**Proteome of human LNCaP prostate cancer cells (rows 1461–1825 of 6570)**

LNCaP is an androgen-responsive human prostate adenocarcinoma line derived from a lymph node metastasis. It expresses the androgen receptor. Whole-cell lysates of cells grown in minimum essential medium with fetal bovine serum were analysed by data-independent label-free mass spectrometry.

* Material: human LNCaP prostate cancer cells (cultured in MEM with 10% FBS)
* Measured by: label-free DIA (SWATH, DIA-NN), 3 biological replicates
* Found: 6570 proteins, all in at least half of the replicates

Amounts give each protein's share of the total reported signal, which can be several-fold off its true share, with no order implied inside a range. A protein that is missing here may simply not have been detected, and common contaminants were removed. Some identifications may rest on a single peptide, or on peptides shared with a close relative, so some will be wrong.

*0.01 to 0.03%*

| Gene name | Description |
| --- | --- |
| AADAT | Kynurenine/alpha-aminoadipate aminotransferase, mitochondrial |
| ABCD3 | ATP-binding cassette sub-family D member 3 |
| ACAD8 | Isobutyryl-CoA dehydrogenase, mitochondrial |
| ACAT2 | Acetyl-CoA acetyltransferase, cytosolic |
| ACTL6A | Actin-like protein 6A |
| AGTRAP | Type-1 angiotensin II receptor-associated protein |
| AIP | AH receptor-interacting protein |
| AK6 | Adenylate kinase isoenzyme 6 |
| ANXA11 | Annexin A11 |
| AP1M1 | AP-1 complex subunit mu-1 |
| AP2A1 | AP-2 complex subunit alpha-1 |
| APOO | MICOS complex subunit MIC26 |
| APOOL | MICOS complex subunit MIC27 |
| ARF5 | ADP-ribosylation factor 5 |
| ASB6 | Ankyrin repeat and SOCS box protein 6 |
| ATP6V1D | V-type proton ATPase subunit D |
| ATP6V1G1 | V-type proton ATPase subunit G 1 |
| ATPAF1 | ATP synthase mitochondrial F1 complex assembly factor 1 |
| BCKDHA | 2-oxoisovalerate dehydrogenase subunit alpha, mitochondrial |
| BPHL | Serine hydrolase BPHL |
| BPNT2 | Golgi-resident adenosine 3',5'-bisphosphate 3'-phosphatase |
| C11orf54 | Ester hydrolase C11orf54 |
| CAB39 | Calcium-binding protein 39 |
| CAB39L | Calcium-binding protein 39-like |
| CCDC47 | PAT complex subunit CCDC47 |
| CD2AP | CD2-associated protein |
| CD47 | Leukocyte surface antigen CD47 |
| CD81 | CD81 antigen |
| CDC5L | Cell division cycle 5-like protein |
| CDK9 | Cyclin-dependent kinase 9 |
| CFAP20 | Cilia- and flagella-associated protein 20 |
| CHMP1B | Charged multivesicular body protein 1b |
| CIAPIN1 | Anamorsin |
| CLGN | Calmegin |
| CLN5 | Bis(monoacylglycero)phosphate synthase CLN5 |
| CLNS1A | Methylosome subunit pICln |
| CLPB | Mitochondrial disaggregase |
| CLTB | Clathrin light chain B |
| CNIH4 | Protein cornichon homolog 4 |
| CNP | 2',3'-cyclic-nucleotide 3'-phosphodiesterase |
| COMTD1 | Catechol O-methyltransferase domain-containing protein 1 |
| COPE | Coatomer subunit epsilon |
| COTL1 | Coactosin-like protein |
| COX6B1 | Cytochrome c oxidase subunit 6B1 |
| COX7C | Cytochrome c oxidase subunit 7C, mitochondrial |
| CPNE1 | Copine-1 |
| CRYAB | Alpha-crystallin B chain |
| CSTF2 | Cleavage stimulation factor subunit 2 |
| CSTF3 | Cleavage stimulation factor subunit 3 |
| CTBP1 | C-terminal-binding protein 1 |
| CTPS1 | CTP synthase 1 |
| CYBC1 | Cytochrome b-245 chaperone 1 |
| DAP3 | Small ribosomal subunit protein mS29 |
| DBR1 | Lariat debranching enzyme |
| DDX46 | Probable ATP-dependent RNA helicase DDX46 |
| DFFA | DNA fragmentation factor subunit alpha |
| DHODH | Dihydroorotate dehydrogenase (quinone), mitochondrial |
| DHX30 | ATP-dependent RNA helicase DHX30 |
| DIAPH1 | Protein diaphanous homolog 1 |
| DNAJC7 | DnaJ homolog subfamily C member 7 |
| DNM3 | Dynamin-3 |
| DUSP12 | Dual specificity protein phosphatase 12 |
| DUSP3 | Dual specificity protein phosphatase 3 |
| ECHDC3 | Enoyl-CoA hydratase domain-containing protein 3, mitochondrial |
| ECSIT | Evolutionarily conserved signaling intermediate in Toll pathway, mitochondrial |
| EIF3M | Eukaryotic translation initiation factor 3 subunit M |
| ELAC2 | Zinc phosphodiesterase ELAC protein 2 |
| EML4 | Echinoderm microtubule-associated protein-like 4 |
| EXOSC3 | Exosome complex component RRP40 |
| FAF2 | FAS-associated factor 2 |
| FAH | Fumarylacetoacetase |
| FAM120A | Constitutive coactivator of PPAR-gamma-like protein 1 |
| FAM136A | Protein FAM136A |
| FAM3C | Protein FAM3C |
| FTL | Ferritin light chain |
| FUBP3 | Far upstream element-binding protein 3 |
| FUCA1 | Tissue alpha-L-fucosidase |
| G3BP2 | Ras GTPase-activating protein-binding protein 2 |
| GALK2 | N-acetylgalactosamine kinase |
| GBE1 | 1,4-alpha-glucan-branching enzyme |
| GFUS | GDP-L-fucose synthase |
| GMPR2 | GMP reductase 2 |
| GNB1 | Guanine nucleotide-binding protein G(I)/G(S)/G(T) subunit beta-1 |
| GPD1L | Glycerol-3-phosphate dehydrogenase 1-like protein |
| GRB2 | Growth factor receptor-bound protein 2 |
| GSTK1 | Glutathione S-transferase kappa 1 |
| GTF2A2 | Transcription initiation factor IIA subunit 2 |
| HARS2 | Histidine--tRNA ligase, mitochondrial |
| HCCS | Holocytochrome c-type synthase |
| HDAC1 | Histone deacetylase 1 |
| HIGD1A | HIG1 domain family member 1A, mitochondrial |
| HMGCL | Hydroxymethylglutaryl-CoA lyase, mitochondrial |
| HMGN1 | Non-histone chromosomal protein HMG-14 |
| HUWE1 | E3 ubiquitin-protein ligase HUWE1 |
| IDI1 | Isopentenyl-diphosphate Delta-isomerase 1 |
| IGF2R | Cation-independent mannose-6-phosphate receptor |
| ILVBL | 2-hydroxyacyl-CoA lyase 2 |
| ITGA6 | Integrin alpha-6 |
| KMT2C | Histone-lysine N-methyltransferase 2C |
| LACTB | Serine beta-lactamase-like protein LACTB, mitochondrial |
| LAMTOR4 | Ragulator complex protein LAMTOR4 |
| LIMCH1 | LIM and calponin homology domains-containing protein 1 |
| LIN7C | Protein lin-7 homolog C |
| LSG1 | Large subunit GTPase 1 homolog |
| MANSC4 | MANSC domain-containing protein 4 |
| MAP4 | Microtubule-associated protein 4 |
| MARK1 | Serine/threonine-protein kinase MARK1 |
| MARS2 | Methionine--tRNA ligase, mitochondrial |
| MGAT2 | Alpha-1,6-mannosyl-glycoprotein 2-beta-N-acetylglucosaminyltransferase |
| MIX23 | Protein MIX23 |
| MME | Neprilysin |
| MMUT | Methylmalonyl-CoA mutase, mitochondrial |
| MON2 | Protein MON2 homolog |
| MORC3 | MORC family CW-type zinc finger protein 3 |
| MRPL13 | Large ribosomal subunit protein uL13m |
| MRPL14 | Large ribosomal subunit protein uL14m |
| MRPL16 | Large ribosomal subunit protein uL16m |
| MRPL22 | Large ribosomal subunit protein uL22m |
| MRPL28 | Large ribosomal subunit protein bL28m |
| MRPL49 | Large ribosomal subunit protein mL49 |
| MRPL9 | Large ribosomal subunit protein bL9m |
| MRPS18A | Large ribosomal subunit protein mL66 |
| MRPS26 | Small ribosomal subunit protein mS26 |
| MRPS7 | Small ribosomal subunit protein uS7m |
| MRRF | Ribosome-recycling factor, mitochondrial |
| MTDH | Protein LYRIC |
| MTPAP | Poly(A) RNA polymerase, mitochondrial |
| MTREX | Exosome RNA helicase MTR4 |
| NAAA | N-acylethanolamine-hydrolyzing acid amidase |
| NAPRT | Nicotinate phosphoribosyltransferase |
| NARS2 | Asparaginyl-tRNA synthetase |
| NCBP1 | Nuclear cap-binding protein subunit 1 |
| NDRG3 | Protein NDRG3 |
| NDUFA10 | NADH dehydrogenase [ubiquinone] 1 alpha subcomplex subunit 10, mitochondrial |
| NDUFA9 | NADH dehydrogenase [ubiquinone] 1 alpha subcomplex subunit 9, mitochondrial |
| NDUFAF2 | NADH dehydrogenase [ubiquinone] 1 alpha subcomplex assembly factor 2 |
| NDUFAF3 | NADH dehydrogenase [ubiquinone] 1 alpha subcomplex assembly factor 3 |
| NDUFS5 | NADH dehydrogenase [ubiquinone] iron-sulfur protein 5 |
| NEK9 | Serine/threonine-protein kinase Nek9 |
| NENF | Neudesin |
| NHERF1 | Na(+)/H(+) exchange regulatory cofactor NHE-RF1 |
| NIT1 | Deaminated glutathione amidase |
| NOP16 | Nucleolar protein 16 |
| NOP2 | 28S rRNA (cytosine(4447)-C(5))-methyltransferase |
| NT5C2 | Cytosolic purine 5'-nucleotidase |
| NUCB2 | Nucleobindin-2 |
| NUDCD2 | NudC domain-containing protein 2 |
| NUDT2 | Bis(5'-nucleosyl)-tetraphosphatase [asymmetrical] |
| NUP133 | Nuclear pore complex protein Nup133 |
| NUP155 | Nuclear pore complex protein Nup155 |
| NUP205 | Nuclear pore complex protein Nup205 |
| PAM16 | Mitochondrial import inner membrane translocase subunit TIM16 |
| PARN | Poly(A)-specific ribonuclease PARN |
| PAXX | Protein PAXX |
| PDCD5 | Programmed cell death protein 5 |
| PDLIM5 | PDZ and LIM domain protein 5 |
| PES1 | Pescadillo homolog |
| PIR | Pirin |
| PKP3 | Plakophilin-3 |
| PLBD2 | Putative phospholipase B-like 2 |
| POLR1C | DNA-directed RNA polymerases I and III subunit RPAC1 |
| POLR2E | DNA-directed RNA polymerases I, II, and III subunit RPABC1 |
| PON2 | Serum paraoxonase/arylesterase 2 |
| PPIH | Peptidyl-prolyl cis-trans isomerase H |
| PPP6R3 | Serine/threonine-protein phosphatase 6 regulatory subunit 3 |
| PREB | Guanine nucleotide-exchange factor SEC12 |
| PREP | Prolyl endopeptidase |
| PRKD1 | Serine/threonine-protein kinase D1 |
| PTPN1 | Tyrosine-protein phosphatase non-receptor type 1 |
| PTRH2 | Peptidyl-tRNA hydrolase 2, mitochondrial |
| PTRHD1 | Putative peptidyl-tRNA hydrolase PTRHD1 |
| PURB | Transcriptional regulator protein Pur-beta |
| RAB3A | Ras-related protein Rab-3A |
| RADX | RPA-related protein RADX |
| RANBP2 | E3 SUMO-protein ligase RanBP2 |
| RBBP9 | Serine hydrolase RBBP9 |
| RBM26 | RNA-binding protein 26 |
| RNF20 | E3 ubiquitin-protein ligase BRE1A |
| RNH1 | Ribonuclease inhibitor |
| RPF2 | Ribosome production factor 2 homolog |
| RPP30 | Ribonuclease P protein subunit p30 |
| RPS6KA5 | Ribosomal protein S6 kinase alpha-5 |
| RRBP1 | Ribosome-binding protein 1 |
| RRM2B | Ribonucleoside-diphosphate reductase subunit M2 B |
| RTN4 | Reticulon-4 |
| S100P | Protein S100-P |
| SARG | Specifically androgen-regulated gene protein |
| SCAMP3 | Secretory carrier-associated membrane protein 3 |
| SCPEP1 | Retinoid-inducible serine carboxypeptidase |
| SEC23IP | SEC23-interacting protein |
| SF3B4 | Splicing factor 3B subunit 4 |
| SHMT1 | Serine hydroxymethyltransferase, cytosolic |
| SKIC8 | Superkiller complex protein 8 |
| SLC16A1 | Monocarboxylate transporter 1 |
| SLC25A20 | Mitochondrial carnitine/acylcarnitine carrier protein |
| SMARCC2 | SWI/SNF complex subunit SMARCC2 |
| SNRNP40 | U5 small nuclear ribonucleoprotein 40 kDa protein |
| SNTB2 | Beta-2-syntrophin |
| SPR | Sepiapterin reductase |
| SRA1 | Steroid receptor RNA activator 1 |
| SRP68 | Signal recognition particle subunit SRP68 |
| SRPRA | Signal recognition particle receptor subunit alpha |
| SRPRB | Signal recognition particle receptor subunit beta |
| SRRM2 | Serine/arginine repetitive matrix protein 2 |
| SRSF11 | Serine/arginine-rich splicing factor 11 |
| SRSF9 | Serine/arginine-rich splicing factor 9 |
| SUMF2 | Inactive C-alpha-formylglycine-generating enzyme 2 |
| SYNJ2BP | Synaptojanin-2-binding protein |
| TCERG1 | Transcription elongation regulator 1 |
| TFB2M | Dimethyladenosine transferase 2, mitochondrial |
| THNSL1 | Threonine synthase-like 1 |
| TIMM23 | Mitochondrial import inner membrane translocase subunit Tim23 |
| TIPRL | TIP41-like protein |
| TLN1 | Talin-1 |
| TMA16 | Translation machinery-associated protein 16 |
| TMEM167A | Protein kish-A |
| TMX3 | Protein disulfide-isomerase TMX3 |
| TRIM25 | E3 ubiquitin/ISG15 ligase TRIM25 |
| TRIM29 | Tripartite motif-containing protein 29 |
| TRUB1 | Pseudouridylate synthase TRUB1 |
| TUBB2A | Tubulin beta-2A chain |
| TUBG1 | Tubulin gamma-1 chain |
| UBA6 | Ubiquitin-like modifier-activating enzyme 6 |
| UBAP2L | Ubiquitin-associated protein 2-like |
| UBE2Z | Ubiquitin-conjugating enzyme E2 Z |
| UBQLN1 | Ubiquilin-1 |
| UCHL5 | Ubiquitin carboxyl-terminal hydrolase isozyme L5 |
| UNC45A | Protein unc-45 homolog A |
| UROD | Uroporphyrinogen decarboxylase |
| USF2 | Upstream stimulatory factor 2 |
| VAC14 | Protein VAC14 homolog |
| VAPB | Vesicle-associated membrane protein-associated protein B/C |
| WBP11 | WW domain-binding protein 11 |
| WBP2 | WW domain-binding protein 2 |
| ZNF207 | BUB3-interacting and GLEBS motif-containing protein ZNF207 |

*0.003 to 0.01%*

| Gene | Protein name |
| --- | --- |
| ABCF1 | ATP-binding cassette sub-family F member 1 |
| ABCF2 | ATP-binding cassette sub-family F member 2 |
| ACBD3 | Golgi resident protein GCP60 |
| ACP2 | Lysosomal acid phosphatase |
| ACSM3 | Acyl-coenzyme A synthetase ACSM3, mitochondrial |
| AGPAT5 | 1-acyl-sn-glycerol-3-phosphate acyltransferase epsilon |
| ALG5 | Dolichyl-phosphate beta-glucosyltransferase |
| ALG8 | Dolichyl pyrophosphate Glc1Man9GlcNAc2 alpha-1,3-glucosyltransferase |
| AP3M1 | AP-3 complex subunit mu-1 |
| ATAD3B | ATPase family AAA domain-containing protein 3B |
| ATP13A1 | Endoplasmic reticulum transmembrane helix translocase |
| ATP2B1 | Plasma membrane calcium-transporting ATPase 1 |
| BAX | Apoptosis regulator BAX |
| BTAF1 | TATA-binding protein-associated factor 172 |
| C11orf68 | UPF0696 protein C11orf68 |
| CBR3 | Carbonyl reductase [NADPH] 3 |
| CCDC6 | Coiled-coil domain-containing protein 6 |
| CCS | Copper chaperone for superoxide dismutase |
| CEPT1 | Choline/ethanolaminephosphotransferase 1 |
| CERS6 | Ceramide synthase 6 |
| CHCHD2P9/CHCHD2 | Putative coiled-coil-helix-coiled-coil-helix domain-containing protein CHCHD2P9, mitochondrial |
| CHD4 | Chromodomain-helicase-DNA-binding protein 4 |
| CLIC4 | Chloride intracellular channel protein 4 |
| CMAS | N-acylneuraminate cytidylyltransferase |
| CNN3 | Calponin-3 |
| COLGALT1 | Procollagen galactosyltransferase 1 |
| COPS7A | COP9 signalosome complex subunit 7a |
| CRYZ | Quinone oxidoreductase |
| CSRP1 | Cysteine and glycine-rich protein 1 |
| CTBS | Di-N-acetylchitobiase |
| CUL3 | Cullin-3 |
| DDX23 | Probable ATP-dependent RNA helicase DDX23 |
| DEGS1 | Sphingolipid delta(4)-desaturase DES1 |
| DHRS7B | Dehydrogenase/reductase SDR family member 7B |
| DMAC2L | ATP synthase subunit s, mitochondrial |
| DNAJA1 | DnaJ homolog subfamily A member 1 |
| DNAJC9 | DnaJ homolog subfamily C member 9 |
| EBNA1BP2 | Probable rRNA-processing protein EBP2 |
| EEFSEC | Selenocysteine-specific elongation factor |
| EIF2B4 | Translation initiation factor eIF2B subunit delta |
| EIF2B5 | Translation initiation factor eIF2B subunit epsilon |
| EMC7 | Endoplasmic reticulum membrane protein complex subunit 7 |
| FXR2 | RNA-binding protein FXR2 |
| GALNT2 | Polypeptide N-acetylgalactosaminyltransferase 2 |
| GBF1 | Golgi-specific brefeldin A-resistance guanine nucleotide exchange factor 1 |
| GFM2 | Ribosome-releasing factor 2, mitochondrial |
| GGH | Gamma-glutamyl hydrolase |
| GHDC | GH3 domain-containing protein |
| GMDS | GDP-mannose 4,6 dehydratase |
| GNPNAT1 | Glucosamine 6-phosphate N-acetyltransferase |
| GSTT1 | Glutathione S-transferase theta-1 |
| GTF2H2/GTF2H2C | General transcription factor IIH subunit 2 |
| GTF3C2 | General transcription factor 3C polypeptide 2 |
| HDAC2 | Histone deacetylase 2 |
| HNRNPH2 | Heterogeneous nuclear ribonucleoprotein H2 |
| HSD17B12 | Very-long-chain 3-oxoacyl-CoA reductase |
| HSP90AB4P | Putative heat shock protein HSP 90-beta 4 |
| IFT27 | Intraflagellar transport protein 27 homolog |
| IPO9 | Importin-9 |
| LMNB2 | Lamin-B2 |
| LPCAT1 | Lysophosphatidylcholine acyltransferase 1 |
| LRPAP1 | Alpha-2-macroglobulin receptor-associated protein |
| LSM1 | U6 snRNA-associated Sm-like protein LSm1 |
| LSM4 | U6 snRNA-associated Sm-like protein LSm4 |
| MAP2K3 | Dual specificity mitogen-activated protein kinase kinase 3 |
| MCMBP | Mini-chromosome maintenance complex-binding protein |
| MRPL12 | Large ribosomal subunit protein bL12m |
| MRPL15 | Large ribosomal subunit protein uL15m |
| MRPL18 | Large ribosomal subunit protein uL18m |
| MRPL39 | Large ribosomal subunit protein mL39 |
| MRPL47 | Large ribosomal subunit protein uL29m |
| MRPL50 | Large ribosomal subunit protein mL50 |
| MRPS18B | Small ribosomal subunit protein mS40 |
| MRPS24 | Small ribosomal subunit protein uS3m |
| MRPS25 | Small ribosomal subunit protein mS25 |
| MRPS28 | Small ribosomal subunit protein bS1m |
| MRPS35 | Small ribosomal subunit protein mS35 |
| MT-CO1 | Cytochrome c oxidase subunit 1 |
| NACC1 | Nucleus accumbens-associated protein 1 |
| NAGA | Alpha-N-acetylgalactosaminidase |
| NFKB2 | Nuclear factor NF-kappa-B p100 subunit |
| NOC2L | Nucleolar complex protein 2 homolog |
| NQO1 | NAD(P)H dehydrogenase [quinone] 1 |
| NT5DC1 | 5'-nucleotidase domain-containing protein 1 |
| NUDT6 | Nucleoside diphosphate-linked moiety X motif 6 |
| PCYT2 | Ethanolamine-phosphate cytidylyltransferase |
| PDIA5 | Protein disulfide-isomerase A5 |
| PEPD | Xaa-Pro dipeptidase |
| PFKFB2 | 6-phosphofructo-2-kinase/fructose-2,6-bisphosphatase 2 |
| PLD3 | 5'-3' exonuclease PLD3 |
| PLOD1 | Procollagen-lysine,2-oxoglutarate 5-dioxygenase 1 |
| POLR2L | DNA-directed RNA polymerases I, II, and III subunit RPABC5 |
| PPP1R7 | Protein phosphatase 1 regulatory subunit 7 |
| PSMF1 | Proteasome inhibitor PI31 subunit |
| PSMG2 | Proteasome assembly chaperone 2 |
| PTCD3 | Small ribosomal subunit protein mS39 |
| PTPN11 | Tyrosine-protein phosphatase non-receptor type 11 |
| QNG1 | Queuosine 5'-phosphate N-glycosylase/hydrolase |
| RAB1A | Ras-related protein Rab-1A |
| RAD50 | DNA repair protein RAD50 |
| RALYL | RNA-binding Raly-like protein |
| REEP5 | Receptor expression-enhancing protein 5 |
| RFC5 | Replication factor C subunit 5 |
| RPLP1 | Large ribosomal subunit protein P1 |
| SDF4 | 45 kDa calcium-binding protein |
| SEC16A | Protein transport protein Sec16A |
| SH3GLB2 | Endophilin-B2 |
| SIAE | Sialate O-acetylesterase |
| SIL1 | Nucleotide exchange factor SIL1 |
| SKIC3 | Superkiller complex protein 3 |
| SLC25A15 | Mitochondrial ornithine transporter 1 |
| SLC35B2 | Adenosine 3'-phospho 5'-phosphosulfate transporter 1 |
| SMAP | Small acidic protein |
| SOD2 | Superoxide dismutase [Mn], mitochondrial |
| SPON2 | Spondin-2 |
| SRP54 | Signal recognition particle subunit SRP54 |
| SUOX | Sulfite oxidase, mitochondrial |
| SYVN1 | E3 ubiquitin-protein ligase synoviolin |
| TAOK3 | Serine/threonine-protein kinase TAO3 |
| TEX10 | Testis-expressed protein 10 |
| TMEM38B | Trimeric intracellular cation channel type B |
| TMX2 | Thioredoxin-related transmembrane protein 2 |
| TNKS1BP1 | 182 kDa tankyrase-1-binding protein |
| TTC1 | Tetratricopeptide repeat protein 1 |
| TUBB6 | Tubulin beta-6 chain |
| U2SURP | U2 snRNP-associated SURP motif-containing protein |
| UBXN1 | UBX domain-containing protein 1 |
| UFC1 | Ubiquitin-fold modifier-conjugating enzyme 1 |
| UGP2 | UTP--glucose-1-phosphate uridylyltransferase |
| VKORC1L1 | Vitamin K epoxide reductase complex subunit 1-like protein 1 |